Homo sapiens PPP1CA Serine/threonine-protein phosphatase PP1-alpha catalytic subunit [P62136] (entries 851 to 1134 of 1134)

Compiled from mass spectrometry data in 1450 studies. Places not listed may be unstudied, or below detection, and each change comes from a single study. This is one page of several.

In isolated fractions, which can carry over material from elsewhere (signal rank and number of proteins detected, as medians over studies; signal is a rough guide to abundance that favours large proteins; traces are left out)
- Caco-2 cells, extracellular vesicles [rank 160 of 1700 (1 study)]
- HCT116 cells, nucleus [rank 240 of 3500 (3 studies, 240 to 250)]
- ARPE-19 cells, extracellular vesicles [rank 170 of 1700 (1 study)]
- brain microvessels, microvessels [rank 170 of 1600 (1 study)]
- HUVEC, extracellular vesicles (Homo sapiens with Zika virus) [rank 110 of 660 (1 study)]
- KOPN-8 cells, cell surface [rank 200 of 2100 (1 study)]
- KE-37 cells, centrosomes [rank 250 of 3000 (1 study)]
- endometrial stromal cells, culture medium [rank 110 of 620 (1 study)]
- CD4+ T cells, extracellular vesicles [rank 150 of 1000 (1 study)]
- SH-SY5Y cells, plasma membrane [rank 310 of 4600 (1 study)]
- BLaER1 cells, chromatin [rank 320 of 4800 (1 study)]
- U2OS cells, nucleus [rank 220 of 2300 (2 studies, 170 to 280)]
- AC16 cells, extracellular vesicles [rank 210 of 2000 (1 study)]
- Jurkat cells, nucleus [rank 220 of 1900 (1 study)]
- MDA-MB-231 cells, cytosol [rank 340 of 4200 (1 study)]
- HEK293 cells, exported nanoparticle-condensate complexes [rank 260 of 2500 (1 study)]
- HEK293 cells, nucleus [rank 190 of 1200 (1 study)]
- breast adipose tissue, extracellular vesicles [rank 260 of 2300 (1 study)]
- regulatory T cells, extracellular vesicles [rank 160 of 840 (1 study)]
- NGP cells, plasma membrane [rank 410 of 5500 (1 study)]
- HEK293 cells, mitochondria [rank 470 of 6900 (3 studies, 340 to 560)]
- brain microvascular endothelial cells, culture medium [rank 230 of 1700 (1 study)]
- HEK293F cells, cytoplasm [rank 430 of 5700 (1 study)]
- MDA-MB-231 cells, extracellular vesicles [rank 260 of 2000 (2 studies, 190 to 330)]
- U2OS cells, SDS-insoluble fraction [rank 180 of 1000 (1 study)]
- brain microvascular endothelial cells, extracellular vesicles (Homo sapiens with Escherichia coli) [rank 200 of 1200 (1 study)]
- fibroblasts, virions (human cytomegalovirus with Homo sapiens) [rank 120 of 400 (1 study)]
- MHCC97L cells, extracellular vesicles [rank 220 of 1500 (1 study)]
- keratinocytes, integrin adhesion complexes [rank 220 of 1500 (1 study)]
- vascular smooth muscle cells, extracellular matrix [rank 130 of 480 (1 study)]
- MCF-7 cells, extracellular vesicles [rank 290 of 2300 (2 studies, 160 to 420)]
- kidney organoids, extracellular matrix [rank 360 of 3500 (1 study)]
- U2OS cells, chromatin [rank 360 of 3600 (2 studies, 250 to 480)]
- LoVo cells, extracellular vesicles [rank 270 of 2000 (1 study)]
- natural killer cells, extracellular vesicles [rank 160 of 700 (1 study)]
- 16HBE14o- cells, microvesicles [rank 380 of 3800 (1 study)]
- salivary pellicle, 3-min pellicle [rank 130 of 440 (1 study)]
- glioblastoma cells, mitochondria-associated membranes [rank 550 of 7500 (1 study)]
- virions (Zaire ebolavirus with Homo sapiens) [rank 370 of 3300 (1 study)]
- EBV B lymphoblastoid cells, cell surface [rank 340 of 2700 (1 study)]
- kidney organoids, cellular fraction [rank 410 of 4100 (1 study)]
- A549 cells, nucleus [rank 250 of 1500 (1 study)]
- iPSC-derived cardiac fibroblast matrix, decellularized extracellular matrix [rank 490 of 5700 (1 study)]
- HD-MB03 cells, nucleus [rank 300 of 2200 (1 study)]
- HT-1197 cells, amyloid fraction [rank 250 of 1500 (1 study)]
- HEK293T cells, FUS droplets [rank 320 of 2400 (1 study)]
- MEG-01 cells, secretome [rank 320 of 2300 (1 study)]
- BEAS-2B cells, cytoplasm [rank 410 of 3800 (1 study)]
- HEK293 cells, cytosol [rank 390 of 3500 (1 study)]
- HEK293 cells, nucleoplasm [rank 400 of 3700 (2 studies, 160 to 650)]
- virions (Human betaherpesvirus 5 with Homo sapiens) [rank 320 of 2300 (2 studies, 76 to 570)]
- HCT116 cells, cytoplasm [rank 360 of 2700 (1 study)]
- LNCaP cells, extracellular vesicles [rank 430 of 3800 (1 study)]
- PC-3 cells, extracellular vesicles [rank 420 of 3600 (1 study)]
- MIA PaCa-2 cells, soluble fraction [rank 310 of 2000 (1 study)]
- OVCAR-8 cells, cell surface [rank 260 of 1300 (1 study)]
- CD8+ T cells, extracellular vesicles [rank 170 of 580 (1 study)]
- A549 cells, early endosomes (Homo sapiens with Influenza A virus) [rank 620 of 7400 (1 study)]
- LS1034 cells, culture medium [rank 550 of 5700 (1 study)]
- amniotic fluid, extracellular vesicles [rank 430 of 3400 (1 study)]
- PANC-1 cells, culture medium [rank 390 of 2800 (1 study)]
- SW1573 cells, culture medium [rank 230 of 970 (1 study)]
- bronchoalveolar lavage fluid, depleted of abundant proteins [rank 300 of 1700 (1 study)]
- NCCIT cells, membranes [rank 430 of 3400 (1 study)]
- HEK293T cells, lysosomes [rank 400 of 2700 (1 study)]
- HEK293T cells, microsomes [rank 600 of 6400 (1 study)]
- Caco-2 cells, culture medium [rank 340 of 2100 (2 studies, 310 to 380)]
- HCT116 cells, culture medium [rank 370 of 2400 (2 studies, 320 to 420)]
- H522 cells, culture medium [rank 270 of 1300 (1 study)]
- Expi293F cells, extracellular vesicles [rank 410 of 2900 (1 study)]
- SW480 cells, culture medium [rank 460 of 3700 (2 studies, 410 to 520)]
- MIA PaCa-2 cells, membranes [rank 370 of 2300 (1 study)]
- SH-SY5Y cells, mitochondria [rank 420 of 3000 (1 study)]
- brain microvascular endothelial cells, extracellular vesicles [rank 300 of 1500 (3 studies, 210 to 390)]
- HEK293 cells, chromatin [rank 530 of 4500 (1 study)]
- A3.01 cells, extracellular vesicles [rank 220 of 770 (1 study)]
- HUVEC, culture medium [rank 450 of 3100 (1 study)]
- IMR-5 cells, plasma membrane [rank 550 of 4500 (1 study)]
- placental mesenchymal stromal cells, extracellular vesicles [rank 240 of 880 (1 study)]
- MCF10A cells, extracellular vesicles [rank 380 of 2100 (1 study)]
- H1975 cells, culture medium [rank 290 of 1200 (1 study)]
- Huh7 cells, polysomes (Homo sapiens with Zika virus) [rank 270 of 960 (1 study)]
- REH cells, cell surface [rank 410 of 2300 (1 study)]
- fibroblasts, nucleus (Homo sapiens with Murine respirovirus) [rank 700 of 6600 (1 study)]
- ARH-77 cells, cell surface [rank 430 of 2500 (1 study)]
- MHCCLM3 cells, extracellular vesicles [rank 340 of 1500 (1 study)]
- cardiac progenitor cells, extracellular vesicles [rank 280 of 1100 (1 study)]
- Huh7 cells, polysomes (Homo sapiens with Poliovirus) [rank 280 of 990 (1 study)]
- WI-26 fibroblasts, culture medium [rank 390 of 2000 (1 study)]
- skin, cellular extract [rank 340 of 1500 (1 study)]
- glioblastoma cells, culture medium [rank 430 of 2400 (1 study)]
- U2OS cells, mitochondria-enriched membranes [rank 560 of 3900 (1 study)]
- engineered vascular tissue, ECM-enriched extract (guanidine) [rank 800 of 7800 (1 study)]
- fibroblasts, mitochondria-enriched membranes [rank 500 of 3100 (1 study)]
- breast cancer cell lines, culture medium [rank 350 of 1500 (1 study)]
- RT4 cells, amyloid fraction [rank 330 of 1300 (1 study)]
- pancreatic stellate cells, culture medium [rank 420 of 2100 (1 study)]
- fibroblasts, nucleus [rank 760 of 6600 (1 study)]
- MDA-MB-468 cells, culture medium [rank 460 of 2400 (1 study)]
- glioma cells, extracellular vesicles [rank 290 of 980 (1 study)]
- neutrophils, cytosol [rank 360 of 1500 (1 study)]
- retinal pigment epithelium, mitochondria-enriched fraction [rank 600 of 4100 (1 study)]
- COLO 205 cells, culture medium [rank 440 of 2200 (1 study)]
- SU-DHL-5 cells, chromatin [rank 550 of 3400 (1 study)]
- K562 cells, lysosomes [rank 580 of 3700 (1 study)]
- C91/PL cells, virions (Homo sapiens with Human T-lymphotropic virus 1) [rank 440 of 2100 (1 study)]
- HS-5 cells, culture medium [rank 420 of 1900 (1 study)]
- ARPE-19 cells, late endosomes [rank 470 of 2400 (1 study)]
- LoVo cells, culture medium [rank 450 of 2100 (1 study)]
- BV-173 cells, cell surface [rank 490 of 2500 (1 study)]
- HCT116 cells, membranes [rank 550 of 3100 (2 studies, 350 to 740)]
- MOLM-13 cells, mitochondria [rank 450 of 2100 (1 study)]
- DiFi cells, extracellular nanoparticles [rank 360 of 1300 (1 study)]
- H2228 cells, culture medium [rank 360 of 1300 (1 study)]
- BJ fibroblasts, protein aggregates [rank 390 of 1500 (1 study)]
- KG-1a cells, SMA-resistant membranes [rank 520 of 2700 (1 study)]
- HT-29 cells, culture medium [rank 470 of 2200 (1 study)]
- fibroblasts, cytosol [rank 800 of 6100 (1 study)]
- U937 cells, culture medium [rank 470 of 2100 (1 study)]
- HL-60 cells, nucleus [rank 440 of 1900 (1 study)]
- HUVEC, extracellular matrix deposit [rank 430 of 1700 (1 study)]
- HEK293T cells, extracellular vesicles [rank 500 of 2300 (4 studies, 260 to 800)]
- THP-1 cells, culture medium [rank 460 of 2000 (1 study)]
- MCF7 cells, membrane and organelle fraction [rank 440 of 1800 (1 study)]
- 16HBE14o- cells, microvesicles (Homo sapiens with Mycobacteroides abscessus) [rank 700 of 4500 (1 study)]
- MIHA cells, extracellular vesicles [rank 440 of 1800 (1 study)]
- HepG2 cells, mitochondria [rank 430 of 1700 (1 study)]
- HEK293F cells, cytosol [rank 570 of 2900 (1 study)]
- HEK293 cells, soluble fraction [rank 690 of 4200 (1 study)]
- K562 cells, mitochondria insoluble fraction [rank 560 of 2700 (1 study)]
- JEG-3 cells, extracellular vesicles [rank 440 of 1600 (1 study)]
- engineered vascular tissue, soluble extract [rank 980 of 8100 (1 study)]
- MIA PaCa-2 cells, culture medium [rank 550 of 2600 (2 studies, 520 to 580)]
- HEK293F cells, microsomes [rank 650 of 3500 (1 study)]
- blood plasma, extracellular vesicles [rank 570 of 2700 (2 studies, 470 to 660)]
- fibroblasts, cytosol (Homo sapiens with Murine respirovirus) [rank 850 of 5900 (1 study)]
- RKO cells, culture medium [rank 520 of 2200 (1 study)]
- platelets, secretome [rank 480 of 1900 (1 study)]
- HPDE cells, culture medium [rank 500 of 2000 (1 study)]
- TOM-1 cells, cell surface [rank 550 of 2300 (1 study)]
- ASC52telo cells, extracellular vesicles [rank 690 of 3700 (1 study)]
- trophectoderm stem cells, extracellular vesicles [rank 540 of 2300 (1 study)]
- Ewing sarcoma xenograft tumors, plasma membrane (Homo sapiens with Mus musculus) [rank 490 of 1800 (1 study)]
- AMO-1 cells, cell surface [rank 560 of 2400 (2 studies, 390 to 740)]
- AGS cells, extracellular vesicles (Homo sapiens with Helicobacter pylori) [rank 460 of 1600 (1 study)]
- SUIT-2 cells, culture medium [rank 500 of 1900 (1 study)]
- H1299 cells, nuclear inclusions [rank 670 of 3300 (1 study)]
- SUP-B15 cells, cell surface [rank 560 of 2300 (1 study)]
- K562 cells, extracellular vesicles [rank 490 of 1700 (2 studies, 350 to 630)]
- induced pluripotent stem cells, culture medium [rank 470 of 1600 (1 study)]
- Caco-2 cells, membranes [rank 610 of 2600 (1 study)]
- breast fibroblasts, extracellular vesicles [rank 520 of 1900 (1 study)]
- MDA-MB-231 cells, culture medium [rank 620 of 2700 (1 study)]
- U2OS cells, mitochondria [rank 560 of 2100 (1 study)]
- SH-SY5Y cells, extracellular neuromelanin-like granules [rank 530 of 1900 (1 study)]
- fibroblasts, organelles (Homo sapiens with Murine respirovirus) [rank 1000 of 6700 (1 study)]
- foreskin fibroblasts, nucleus [rank 830 of 4500 (1 study)]
- foreskin fibroblasts, cytoplasm [rank 960 of 5900 (1 study)]
- HAP1 cells, nucleus [rank 630 of 2400 (1 study)]
- HIPEC cells, extracellular vesicles [rank 610 of 2200 (1 study)]
- fibroblasts, organelles [rank 1100 of 6700 (1 study)]
- HNSCC cell lines, culture medium [rank 720 of 3000 (1 study)]
- K562 cells, NP-40-soluble fraction [rank 970 of 5400 (1 study)]
- umbilical vein endothelial cells, mitochondria [rank 720 of 2900 (1 study)]
- SEM cells, cell surface [rank 660 of 2400 (1 study)]
- DOK cells, migrasomes [rank 650 of 2300 (1 study)]
- HIPEC cells, extracellular vesicles (Homo sapiens with Human betaherpesvirus 5) [rank 650 of 2300 (1 study)]
- fibroblasts, mitochondria [rank 660 of 2300 (1 study)]
- RPMI 8226 cells, cell surface [rank 670 of 2400 (1 study)]
- A549 cells, late endosomes (Homo sapiens with Influenza A virus) [rank 1200 of 7200 (1 study)]
- umbilical vein endothelial cells, mitochondria (Homo sapiens with Acinetobacter baumannii) [rank 710 of 2600 (1 study)]
- vascular smooth muscle cells, extracellular vesicles [rank 900 of 3900 (1 study)]
- BxPC-3 cells, culture medium [rank 740 of 2600 (1 study)]
- HEK293T cells, mitochondria [rank 780 of 2800 (1 study)]
- K562 cells, mitochondria [rank 840 of 3100 (1 study)]
- nasal epithelial cells, mucus [rank 960 of 4000 (1 study)]
- induced pluripotent stem cells, mitochondria-enriched membranes [rank 910 of 3300 (1 study)]
- PNT2 cells, membranes [rank 880 of 3000 (1 study)]
- bronchial epithelial cells, mucus [rank 1000 of 4000 (1 study)]
- SHEP21N cells, membranes [rank 930 of 3200 (1 study)]
- spinal cord, synaptoneurosomes [rank 1300 of 5500 (1 study)]
- MDA-MB-231 cells, membranes [rank 1200 of 4300 (1 study)]

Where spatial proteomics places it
- cytoplasm [MRC-5 cells, fibroblasts]
- cytosol, including cytoskeleton [HCC827 cells, NCI-H322 cells]

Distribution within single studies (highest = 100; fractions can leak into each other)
- RS4;11 cells cell surface 100, BEL-1 cells cell surface 91, KOPN-8 cells cell surface 88, EBV B lymphoblastoid cells cell surface 59, down to BV-173 cells cell surface 20
- Caco-2 cells membranes 100, PNT2 cells membranes 66, SK-BR-3 cells membranes 30
- fractions of trophectoderm stem cells: extracellular vesicles 100, whole 55, nanovesicles 40
- SNU-387 cells 100, Hep3B cells 84, Huh7 cells 75, PH5CH hepatocytes 64, down to HepG2 cells 34
- MCF7 cells 100, NCI-H1975 cells 99, A431 cells 68, LPS141 cells 64, down to SK-MEL-2 cells 34
- AsPC-1 cells 100, HPAC cells 98, Panc 10.05 cells 89, PANC-1 cells 83, down to MIA PaCa-2 cells 50
- SNU-387 cells 100, Hep3B cells 85, Huh7 cells 76, PH5CH-LTm cells 67, down to HepG2 cells 34
- fractions of HEK293T cells: microsomes 100, whole 98, REEP5-positive ER membrane vesicles 34
- fractions of HEK293T cells: whole 100, microsomes 79, SEC61b-positive ER membrane vesicles 23

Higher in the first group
- PeS-9 (4 µM, 48 h) vs DMSO vehicle — human 22Rv1 prostate cancer cells — 1.5× (n=3)
- COVID-19 patients vs healthy controls — high-abundance-protein-depleted serum from adult humans — 1.3× (n=7)
- development group (neonates and infants) vs children and adults — brain microvessels isolated from post-mortem human cortex — 1.9× (n=10)
- cortical organoids (BrainPhys medium) vs undifferentiated iPSCs — 10-week cortical organoids differentiated from human induced pluripotent stem cells vs human induced pluripotent stem cells (UCLiOO017-A-1 line) — 1.7× (n=3)
- day 2 vs day 0 of neuronal differentiation — H9 human embryonic stem cells differentiating into induced neurons by NGN2 induction — 1.4× (n=2)
- day 8 vs day 0 of neuronal differentiation — H9 human embryonic stem cells differentiating into induced neurons by NGN2 induction — 1.5× (n=2)
- day 10 vs day 0 of neuronal differentiation — H9 human embryonic stem cells differentiating into induced neurons by NGN2 induction — 1.6× (n=2)
- day 12 vs day 0 of neuronal differentiation — H9 human embryonic stem cells differentiating into induced neurons by NGN2 induction — 1.5× (n=2)
- ATG12 knockout vs wild type — day-12 induced neurons derived from human H9 embryonic stem cells — 1.7× (n=3)
- 9 days of differentiation vs undifferentiated iPSCs — human iPSC-derived NGN2-induced glial-free excitatory neurons (igNeurons) differentiated from iPSCs — 1.7× (n=3)
- day 5 vs day 0 of doxycycline-induced NGN3 differentiation — human NGN3-inducible iPSC-derived neurons (NGN3m line) differentiated in culture — 1.8× (n=3)
- day 5 vs day 3 of doxycycline-induced NGN3 differentiation — human NGN3-inducible iPSC-derived neurons (NGN3m line) differentiated in culture — 1.6× (n=3)
- baicalein vs control, both stimulated with TGF-β1 — human MRC-5 lung fibroblast cells — 1.5× (n=3)
- acinar cell carcinoma vs normal — formalin-fixed paraffin-embedded pancreas tissue from people — 1.5× (n=9)
- pancreatoblastoma vs normal — formalin-fixed paraffin-embedded pancreas tissue from people — 1.7× (n=9)
- pancreatic ductal adenocarcinoma vs normal — formalin-fixed paraffin-embedded pancreas tissue from people — 1.6× (n=9)
- periprosthetic joint infection vs non-infectious arthroplasty failure — sonicate fluid from arthroplasty components removed at revision surgery from people — 2.2× (n=24)

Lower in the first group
- dBET6-resistant vs parental — human A1847 ovarian cancer cells — 1.7× (n=4)
- EBV infection (4 days) vs uninfected — primary B cells isolated from human peripheral blood and cultured — 1.3× (n=3)
- EBV infection (7 days) vs uninfected — primary B cells isolated from human peripheral blood and cultured — 1.4× (n=3)
- EBV infection (14 days) vs uninfected — primary B cells isolated from human peripheral blood and cultured — 1.4× (n=3)
- EBV infection (28 days) vs uninfected — primary B cells isolated from human peripheral blood and cultured — 1.4× (n=3)
- adipogenic differentiation (14 days) vs undifferentiated — human bone marrow-derived mesenchymal stromal cells expanded in culture — 2.8× (n=5)
- colon tumour vs non-tumour mucosa — extracellular vesicles isolated from the interstitium of human colon tissue — 1.6× (n=10)
- 30 days of differentiation vs undifferentiated stem cells — human neocortex-derived neuroepithelial stem cell cultures — 1.6× (n=3)
- 60 days of differentiation vs undifferentiated stem cells — human neocortex-derived neuroepithelial stem cell cultures — 2× (n=3)
- 90 days of differentiation vs undifferentiated stem cells — human neocortex-derived neuroepithelial stem cell cultures — 2.5× (n=3)
- 120 days of differentiation vs undifferentiated stem cells — human neocortex-derived neuroepithelial stem cell cultures — 2.3× (n=2)
- rosiglitazone vs solvent control — adipocytes differentiated in culture from stromal vascular fraction cells of human subcutaneous adipose tissue — 1.9× (n=7)
- neoplastic parenchyma vs histologically healthy acinar parenchyma — microdissected parenchymal regions of pancreas from pancreatic ductal adenocarcinoma patients — 2× (n=9)
- day 10 of neuronal differentiation vs undifferentiated iPSCs — human KOLF2.1J iPSCs differentiated into neurons in culture — 2.6× (n=5)
- day 14 of neuronal differentiation vs undifferentiated iPSCs — human KOLF2.1J iPSCs differentiated into neurons in culture — 2.5× (n=5)
- ATP6V1E1 knockdown vs non-targeting control — lysosomes isolated by Lyso-IP from human K562 CRISPRi cells (total lysosomal extract) — 2.2× (n=3)
- differentiation day 3 (72 h) vs proliferating myoblasts (day -1) — immortalized human KM155C25 skeletal muscle satellite cells — 1.6× (n=3)
- differentiation day 4 (96 h) vs proliferating myoblasts (day -1) — immortalized human KM155C25 skeletal muscle satellite cells — 1.7× (n=3)
- hepatocellular carcinoma vs intrahepatic cholangiocarcinoma on normal liver — fresh-frozen tumour tissue from patients with liver or bile duct cancers — 2.4× (n=6)
- LNCaP prostate cancer cells vs benign RWPE-1 cells, both in MEM — human LNCaP prostate cancer cells vs human RWPE-1 benign prostate epithelial cells — 1.7× (n=3)
- PLXNB2 siRNA knockdown vs control siRNA, both as clusters — human MDA-MB-231 breast cancer cells — 1.7× (n=3)
- palbociclib (7 days) vs DMSO, in serum-containing medium — human MDA-MB-231 breast cancer cells — 1.3× (n=2)
- 100 nM crenolanib vs DMSO control — extracellular vesicles secreted by human MOLM-14 acute myeloid leukemia cells — 1.3× (n=3)
- 10 nM crenolanib plus 50 nM HPI-1 vs DMSO control — extracellular vesicles secreted by human MOLM-14 acute myeloid leukemia cells — 1.3× (n=3)
- neural progenitor cells vs pluripotent stem cells — neural progenitor cells differentiated from human induced pluripotent stem cells vs human induced pluripotent stem cells — 1.5× (n=6)
- crenolanib vs PDGFB — conditioned medium of human pancreatic stellate cells — 1.5× (n=3)
- differentiated vs undifferentiated, wild type — human SH-SY5Y neuroblastoma cells — 1.7× (n=3)
- chronic vs acute stimulation at day 8 — in vitro stimulated primary human T cells — 1.6× (n=3)
- TNF plus cycloheximide (24 h) vs before treatment — culture supernatant of human THP-1 cells — 1.8× (n=4)

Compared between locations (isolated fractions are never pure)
- late vs early endosomes, infected without amphotericin B — Homo sapiens A549 cells — 2× lower (n=3)
- nucleus vs cytoplasm in mock-infected cells — Homo sapiens cultured cells — 7.2× higher (n=4)
- supermeres vs extracellular vesicle pellet, 2D culture — conditioned medium of human DiFi colorectal cancer cells — 2.2× lower (n=3)
- heavy EVs vs small EVs — conditioned medium of human DiFi colorectal cancer cells grown in a 3D hollow-fiber bioreactor — 16× lower (n=4)
- non-vesicular fraction vs small EVs — conditioned medium of human DiFi colorectal cancer cells grown in a 3D hollow-fiber bioreactor — quantified only in Small EVs (n=4)
- epithelium overlying fibroblastic foci vs IPF alveoli — laser-capture microdissected formalin-fixed lung tissue from humans — 2.1× higher (n=11)
- fibroblasts vs iPSCs — Homo sapiens — 1.6× higher (n=3)
- plasma membrane vs crude membrane in hCMEC/D3 cells — Homo sapiens hCMEC/D3 cells — 1.6× higher (n=3)
- nuclear fraction vs cytoplasmic fraction — Homo sapiens HEK293F cells — 2.6× higher (n=4)
- hepatic stellate cells vs hepatocytes — Homo sapiens — 2.3× higher (n=3)
- HepG2 cells vs PH5CH hepatocytes — Homo sapiens — 1.9× lower (n=3)
- liver sinusoidal endothelial cells vs hepatocytes — Homo sapiens — 1.6× higher (n=3)
- MCF-7 vs HEK293 cells — Homo sapiens — 2.1× higher (n=3)
- nucleus vs cytosol — human neural stem cells — 1.6× higher (n=4)
- PC3 vs 22RV1 cells, both vehicle controls in full medium — Homo sapiens — 1.9× higher (n=2)
- small extracellular vesicles vs cell lysate — human SW480 colorectal cancer cells — 2.3× higher (n=3)
- large extracellular vesicles vs cell lysate — human SW480 colorectal cancer cells — 2.4× higher (n=3)
- small extracellular vesicles vs cell lysate — human SW620 colorectal cancer cells — 2.5× higher (n=3)
- large extracellular vesicles vs cell lysate — human SW620 colorectal cancer cells — 2.6× higher (n=3)
- extracellular vesicles vs whole cell lysate — Homo sapiens trophectoderm stem cells — 2× higher (n=6)

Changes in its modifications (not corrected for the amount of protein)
- K305 acetylation (P62136): MS-275 (3 µM, 24 h) vs untreated — human HAP1 cells — 1.4× lower (n=3)
- S177 phosphorylation (P62136): 10% serum (10 min) vs untreated — human ML-1 cells — 4.1× lower (n=4)
- S22 phosphorylation (P62136): 30 min anti-IgM stimulation vs unstimulated, both with DMSO solvent — human BL-2 Burkitt lymphoma cells — 1.6× higher (n=2)
- S325 phosphorylation (P62136): 30 min anti-IgM stimulation vs unstimulated, both with DMSO solvent — human BL-2 Burkitt lymphoma cells — 1.9× higher (n=2)
- S325 phosphorylation (P62136): 10% serum (10 min) vs untreated — human BT-474 cells — 15× lower (n=4)
- S325 phosphorylation (P62136): 10% serum (10 min) vs untreated — human ML-1 cells — 2.6× higher (n=4)
- T320 phosphorylation (P62136): 30 min anti-IgM stimulation vs unstimulated, both with DMSO solvent — human BL-2 Burkitt lymphoma cells — 1.4× lower (n=2)
- T320 phosphorylation (P62136): activation for 18 h vs unstimulated — human Jurkat T cells — 2.4× higher (n=3)
- T320 phosphorylation (P62136): MRTX1257 (24 h) vs DMSO — human MIA PaCa-2 pancreatic cancer cells — 1.4× lower (n=4)
- T320 phosphorylation (P62136): USP7 inhibitor (4 h) vs untreated — human retinal pigment epithelial cells — 1.7× higher (n=2)
- T320 phosphorylation (P62136): DYRK1B-SFB overexpression (doxycycline, 36 h) vs DYRK1B control line — human RPE1 epithelial cells — 2.4× higher (n=2)
- T320 phosphorylation (P62136): DYRK1A(WT)-SFB overexpression vs parental — human RPE-1 retinal pigment epithelial cells — 1.7× higher (n=4)
- T320 phosphorylation (P62136): kinase-dead DYRK1A(K188R)-SFB vs wild-type DYRK1A-SFB overexpression — human RPE-1 retinal pigment epithelial cells — 1.9× lower (n=4)
- T320 phosphorylation (P62136): 2 µM rosiglitazone vs solvent control — differentiated human SGBS adipocytes at day 12 — 2.3× lower (n=4)
- T320 phosphorylation (P62136): differentiated adipocytes (solvent) vs preadipocytes — differentiated human SGBS adipocytes at day 12 vs human SGBS preadipocytes — 2.7× lower (n=4)
- T320 phosphorylation (P62136): LB-100 (4 µM, 12 h) vs untreated — human SW-480 colorectal adenocarcinoma cells — 6.4× higher (n=4)
- T320 phosphorylation (P62136): MRTX1257 (72 h) vs DMSO — human SW837 colorectal cancer cells — 1.3× lower (n=4)
- Y255 phosphotyrosine (P62136): BTK L528W vs wild-type BTK, both DMSO-treated — human TMD8 lymphoma cells expressing BTK — 1.4× higher (n=2)
- Y255 phosphotyrosine (P62136): pirtobrutinib vs DMSO in wild-type BTK cells — human TMD8 lymphoma cells expressing BTK — 1.4× higher (n=2)
- Y306 phosphotyrosine (P62136): dasatinib (2 h) vs untreated — human 786-O renal cell carcinoma cells — 8× lower (n=2)
- Y306 tyrosine phosphorylation (P62136): CSK inhibitor (120 min) vs DMSO — human DOHH2 B-cell lymphoma cells — 3.6× lower (n=3)
- Y306 phosphorylation (P62136): regorafenib, selumetinib, vemurafenib and GDC-0994 combination vs vehicle — human SW620 colorectal carcinoma cells — 1.5× lower (n=2)
- Y306 tyrosine phosphorylation (P62136): 3-IB-PP1 (120 min) vs DMSO — human TMD8 B-cell lymphoma cells expressing analog-sensitive CSK-T266G — 1.7× lower (n=2)
- Y306 tyrosine phosphorylation (P62136): CSK inhibitor (15 min) vs DMSO — human TMD8 B-cell lymphoma cells — 1.8× lower (n=3)
- Y306 tyrosine phosphorylation (P62136): CSK inhibitor (120 min) vs DMSO — human TMD8 B-cell lymphoma cells — 4.2× lower (n=3)